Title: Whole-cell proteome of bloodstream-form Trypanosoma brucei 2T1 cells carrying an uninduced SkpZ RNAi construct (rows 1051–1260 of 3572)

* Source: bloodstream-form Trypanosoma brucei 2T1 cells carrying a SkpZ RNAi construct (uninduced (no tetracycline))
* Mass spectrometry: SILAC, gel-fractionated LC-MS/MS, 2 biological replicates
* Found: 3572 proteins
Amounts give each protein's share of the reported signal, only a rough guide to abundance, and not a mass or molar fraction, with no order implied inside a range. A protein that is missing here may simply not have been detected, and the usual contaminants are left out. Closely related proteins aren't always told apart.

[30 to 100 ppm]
gene,description
CFAP43,Cilia- and flagella-associated protein 43
ELO2,Fatty acid elongase 2
Tb05.5K5.210,Uncharacterized protein
Tb11.v5.0366,"hypothetical protein, conserved"
Tb11.v5.0427,"peroxisome assembly protein, putative"
Tb11.v5.0616,"paraflagellar rod protein, putative"
Tb927.1.1240,"cytidine triphosphate synthase, putative"
Tb927.1.3390,"Eukaryotic protein of unknown function (DUF866), putative"
Tb927.10.10010,"mRNA turnover protein 4 homolog, putative"
Tb927.10.10320,"dynein light chain Tctex-type, putative"
Tb927.10.1070,cdc2-related kinase 1
Tb927.10.11080,paraflagellar rod protein
Tb927.10.11250,Coiled-coil domain-containing protein 40 homolog
Tb927.10.12030,"hypothetical protein, conserved"
Tb927.10.12500,"P-type H+-ATPase, putative"
Tb927.10.13290,ethanolamine phosphotransferase (EPT)
Tb927.10.13430,"citrate synthase, putative"
Tb927.10.13800,"hypothetical protein, conserved"
Tb927.10.14010,tubulin cofactor C domain-containing protein RP2
Tb927.10.14320,Flagellum attachment zone protein 9
Tb927.10.1450,"plectin, putative"
Tb927.10.14570,"kinesin motor domain containing protein, putative"
Tb927.10.14760,"clathrin light chain, putative"
Tb927.10.14770,Associated kinase of Tb14-3-3
Tb927.10.14810,"multiprotein-bridging factor 1, putative"
Tb927.10.14930,Zinc finger CCCH domain-containing protein 39
Tb927.10.15270,"metallo- peptidase, Clan MG, Family M24"
Tb927.10.15360,"hypothetical protein, conserved"
Tb927.10.15410,glycosomal malate dehydrogenase
Tb927.10.15590,"macrophage infectivity potentiator, precursor, putative"
Tb927.10.1630,atp-binding cassette sub-family e member 1
Tb927.10.1830,"syntaxin, putative"
Tb927.10.1890,"cysteine peptidase, Clan CA, family C2, putative"
Tb927.10.1970,"CHAT domain containing protein, putative"
Tb927.10.2290,"chaperone protein DnaJ, putative"
Tb927.10.2350,"pyruvate dehydrogenase complex E3 binding protein, putative"
Tb927.10.2990,nuclear cap binding complex subunit CBP110
Tb927.10.3170,"ABC transporter, putative"
Tb927.10.3380,"60S acidic ribosomal protein P2, putative"
Tb927.10.3500,splicing factor u2af 65 kda subunit
Tb927.10.4260,"hypothetical protein, conserved"
Tb927.10.4850,"hypothetical protein, conserved"
Tb927.10.4980,"ubiquitin-like protein DSK2, putative"
Tb927.10.520,"Mitochondrial ATP synthase subunit, putative"
Tb927.10.5230,"ADP-ribosylation factor-like protein 13, putative"
Tb927.10.5790,"hypothetical protein, conserved"
Tb927.10.6010,"Cohesin subunit SCC3, putative"
Tb927.10.650,Component of motile flagella 17
Tb927.10.7020,"acid phosphatase, putative"
Tb927.10.7440,ATP-dependent RNA helicase MTR4
Tb927.10.7740,protein transport protein SEC23
Tb927.10.7990,"replication factor C subunit 3, putative"
Tb927.10.8630,"Sucrase/ferredoxin-like, putative"
Tb927.10.8720,"CCR4-NOT transcription complex subunit 10, putative"
Tb927.10.8910,Nucleoporin NUP181
Tb927.10.9700,Flagellum attachment zone protein 22
Tb927.10.9800,60S ribosomal protein L22
Tb927.10.9840,"chaperone protein DnaJ, putative"
Tb927.11.10020,"short-chain dehydrogenase, putative"
Tb927.11.10800,"Domain of unknown function (DUF4496), putative"
Tb927.11.10820,"Casein kinase II subunit beta, putative"
Tb927.11.11210,"paraflagellar rod component, putative"
Tb927.11.11290,"heat shock protein 70, putative"
Tb927.11.12800,ribonucleoside-diphosphate reductase small chain
Tb927.11.13360,"AAA ATPase, putative"
Tb927.11.13520,"hypothetical protein, conserved"
Tb927.11.1370,Dithiol glutaredoxin 1
Tb927.11.13870,"uncharacterized protein, PH0010 family/AmmeMemoRadiSam system protein A, putative"
Tb927.11.1420,"hypothetical protein, conserved"
Tb927.11.14220,"hypothetical protein, conserved"
Tb927.11.14290,"vacuolar sorting protein, putative"
Tb927.11.14460,"ADP-ribosylation factor GTPase activating protein 1, putative"
Tb927.11.14560,"Cleavage and polyadenylation specificity factor CPSF160, putative"
Tb927.11.14780,phosphomannose isomerase
Tb927.11.14870,"NAD+ synthase, putative"
Tb927.11.15970,"Guanine nucleotide exchange factor in Golgi transport N-terminal/Sec7 domain containing protein, putative"
Tb927.11.16160,ATP binding protein-like protein
Tb927.11.16480,"enoyl-CoA hydratase/isomerase family protein, putative"
Tb927.11.2320,"Hereditary spastic paraplegia protein strumpellin, putative"
Tb927.11.2380,"phosphoglycerate kinase, putative"
Tb927.11.2490,"Unc104-like kinesin, putative"
Tb927.11.2520,UDP-n-acetylglucosamine pyrophosphorylase
Tb927.11.2770,"hypothetical protein, conserved"
Tb927.11.4200,"mannose-specific lectin, putative"
Tb927.11.4800,"clathrin coat assembly protein, putative"
Tb927.11.4880,"Calmodulin-binding, putative"
Tb927.11.4950,"hypothetical protein, conserved"
Tb927.11.510,"RNA-binding protein, UBP2"
Tb927.11.5180,"hypothetical protein, conserved"
Tb927.11.5290,mitochondrial carrier protein
Tb927.11.5960,"hypothetical protein, conserved"
Tb927.11.630,RNA polymerase I second largest subunit
Tb927.11.6440,"hypothetical protein, conserved"
Tb927.11.6530,"hypothetical protein, conserved"
Tb927.11.6740,"pumilio/PUF RNA binding protein 10, putative"
Tb927.11.7140,"cell cycle sequence binding phosphoprotein (RBP33), putative"
Tb927.11.7890,zinc finger CCCH domain containing protein 44
Tb927.11.8120,"protein transport protein SEC13, putative"
Tb927.11.8770,"ATP-dependent RNA helicase FAL1, putative"
Tb927.11.9880,"Protein of unknown function (DUF2009), putative"
Tb927.2.1330,"retrotransposon hot spot protein 6 (RHS6), degenerate"
Tb927.2.4090,"signal recognition particle receptor beta subunit, putative"
Tb927.2.4110,Mitochondrial-processing peptidase subunit alpha
Tb927.2.4280,"kinetoplastid-specific dual specificity phosphatase, putative"
Tb927.2.4540,"Small nuclear ribonucleoprotein-associated protein B (snRNP-B) (Sm protein B) (Sm-B) (SmB), putative"
Tb927.2.5240,pre-mRNA splicing factor 19
Tb927.3.1030,RNA-binding protein
Tb927.3.1080,Present in the outer mitochondrial membrane proteome 23
Tb927.3.1210,protein transport protein Sec24
Tb927.3.1240,"Serine/threonine-protein phosphatase 2A, putative"
Tb927.3.1740,"hypothetical protein, conserved"
Tb927.3.1800,"hypothetical protein, conserved"
Tb927.3.1920,General negative regulator of transcription subunit 5
Tb927.3.2420,"Microsomal signal peptidase 12 kDa subunit (SPC12), putative"
Tb927.3.2950,ribonuclease inhibitor- like protein
Tb927.3.3040,"Right handed beta helix region, putative"
Tb927.3.4000,"clathrin coat assembly protein ap19, putative"
Tb927.3.4270,"hypothetical protein, conserved"
Tb927.3.4660,"WD domain, G-beta repeat, putative"
Tb927.3.4820,"acyltransferase, putative"
Tb927.3.4970,"hypothetical protein, conserved"
Tb927.3.5310,paraflagellar rod protein
Tb927.3.5350,"hypothetical protein, conserved"
Tb927.4.1220,"leucine-rich repeat protein (LRRP), putative"
Tb927.4.1340,Cleavage and polyadenylation specificity factor subunit
Tb927.4.1720,Nucleoside diphosphate kinase 3
Tb927.4.1850,"hypothetical protein, conserved"
Tb927.4.1890,"hypothetical protein, conserved"
Tb927.4.1920,"GPI transamidase subunit 16, putative"
Tb927.4.2200,"Sec7 domain containing protein, putative"
Tb927.4.2350,twinfilin
Tb927.4.3480,hypothetical protein
Tb927.4.3790,"ubiquitin carboxyl-terminal hydrolase, putative"
Tb927.4.380,"WD domain, G-beta repeat, putative"
Tb927.4.4360,"monoglyceride lipase, putative"
Tb927.4.600,"Alpha/beta hydrolase family, putative"
Tb927.5.1100,peroxisome targeting signal 1 receptor
Tb927.5.1630,"hypothetical protein, conserved"
Tb927.5.2140,regulator of nonsense transcripts 1
Tb927.5.2380,"hydrolase, alpha/beta fold family, putative"
Tb927.5.2700,"otubain cysteine peptidase, Clan CA, family C65, putative"
Tb927.5.2820,"Serine/threonine-protein kinase NEK6, putative"
Tb927.5.2890,"AAA domain (dynein-related subfamily)/von Willebrand factor type A domain containing protein, putative"
Tb927.5.309b,"invariant surface glycoprotein, putative"
Tb927.5.3120,"eukaryotic translation initiation factor 2 beta subunit, putative"
Tb927.6.1500,alkyl-dihydroxyacetone phosphate synthase
Tb927.6.1530,"Glutamine amidotransferase class-I, putative"
Tb927.6.1660,"hypothetical protein, conserved"
Tb927.6.1730,"hypothetical protein, conserved"
Tb927.6.1920,"hypothetical protein, conserved"
Tb927.6.1950,"N-acetyltransferase B complex (NatB) non catalytic subunit, putative"
Tb927.6.2230,RGG protein
Tb927.6.2250,"rac serine-threonine kinase, putative"
Tb927.6.2920,"hypothetical protein, conserved"
Tb927.6.3050,"Aldehyde dehydrogenase 3, putative"
Tb927.6.3610,"SET domain containing protein, putative"
Tb927.6.3630,"sphingosine 1-phosphate lyase, putative"
Tb927.6.3890,"replication factor C, subunit 2, putative"
Tb927.6.4180,"FUN14 family, putative"
Tb927.6.4550,"hypothetical protein, conserved"
Tb927.6.5080,"Protein of unknown function (DUF3808), putative"
Tb927.6.560,cysteine peptidase C (CPC)
Tb927.6.840,"hypothetical protein, conserved"
Tb927.6.930,metacaspase MCA3
Tb927.7.1310,"hypothetical protein, conserved"
Tb927.7.2120,"hypothetical protein, conserved"
Tb927.7.2400,"tyrosyl-tRNA synthetase, putative"
Tb927.7.2700,"NADH-cytochrome b5 reductase, putative"
Tb927.7.3920,"hypothetical protein, conserved"
Tb927.7.5230,lanosterol synthase
Tb927.7.5290,"hypothetical protein, conserved"
Tb927.7.5660,"Outer dynein arm docking complex protein 2, putative"
Tb927.7.6980,"Mono-functional DNA-alkylating methyl methanesulfonate N-term/CPSF A subunit region, putative"
Tb927.8.1860,pitrilysin-like metalloprotease
Tb927.8.2120,"hypothetical protein, conserved"
Tb927.8.2160,p-glycoprotein
Tb927.8.2210,pteridine reductase 1
Tb927.8.2290,"hypothetical protein, conserved"
Tb927.8.3470,"Vesicle transport v-SNARE protein N-terminus, putative"
Tb927.8.4610,Ras-related protein RabX1
Tb927.8.4640,Component of motile flagella 19
Tb927.8.4870,Component of motile flagella 6
Tb927.8.4890,pol-associated gene 1
Tb927.8.5580,"N-terminal region of Chorein, a TM vesicle-mediated sorter/Integral peroxisomal membrane peroxin, putative"
Tb927.8.6080,"Glycerophosphoryl diester phosphodiesterase family, putative"
Tb927.8.6430,"hypothetical protein, conserved"
Tb927.8.7170,"inositol polyphosphate 1-phosphatase, putative"
Tb927.8.7270,"Endoplasmic Reticulum-Golgi Intermediate Compartment (ERGIC)/Endoplasmic reticulum vesicle transporter, putative"
Tb927.8.7420,"TerD domain containing protein, putative"
Tb927.8.7490,symplekin
Tb927.8.8200,"Flagellar-associated protein 59, putative"
Tb927.8.8230,"amino acid transporter, putative"
Tb927.9.10570,predicted zinc finger protein
Tb927.9.10890,"Regulatory subunit of type II PKA R-subunit, putative"
Tb927.9.11940,"replication factor A protein 3, putative"
Tb927.9.12300,"replication factor C, subunit 3, putative"
Tb927.9.14100,"hypothetical protein, conserved"
Tb927.9.15000,"proteasome complex subunit Rpn13 ubiquitin receptor, putative"
Tb927.9.15360,"40S ribosomal protein S6, putative"
Tb927.9.1680,"Lys-63-specific deubiquitinase BRCC36, putative"
Tb927.9.1980,"hypothetical protein, conserved"
Tb927.9.3440,"cyclophilin type peptidyl-prolyl cis-trans isomerase, putative"
Tb927.9.3760,Nucleoporin GLE2
Tb927.9.4080,"Stumpy formation signalling pathway protein, putative"
Tb927.9.4520,Mitochondrial-processing peptidase subunit beta
Tb927.9.5410,"hypothetical protein, conserved"
Tb927.9.7180,"adenosine monophosphate deaminase, putative"
Tb927.9.7540,"cysteine peptidase, Clan CA, family C2, putative"
Tb927.9.9450,"zinc finger protein family member, putative"
Tb927.9.9630,"TPR repeat/Tetratricopeptide repeat, putative"